Title: tns-1 Tensin homolog in Caenorhabditis elegans [H2L045]

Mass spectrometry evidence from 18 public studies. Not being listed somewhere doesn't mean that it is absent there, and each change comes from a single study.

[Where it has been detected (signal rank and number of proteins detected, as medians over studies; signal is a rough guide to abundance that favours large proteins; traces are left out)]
- whole animal	no. 1700 of 5000 (3 studies, 1400 to 1900)
- young adult	no. 2000 of 5200 (2 studies, 1600 to 2500)
- whole organism	no. 2300 of 4500 (5 studies, 1300 to 3400)
- whole body	no. 2500 of 5200 (6 studies, 1400 to 3400)
- L4 larva	no. 2700 of 6000 (1 study)
- gravid adult	no. 2200 of 3400 (1 study)

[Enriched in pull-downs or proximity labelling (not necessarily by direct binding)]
- antiserum co-immunoprecipitations from lysate of mixed-stage Caenorhabditis elegans worms; Hsp16.2 pull-down vs pre-immune serum control, at 20 °C: quantified only in Hsp16.2 20 °C (n=3)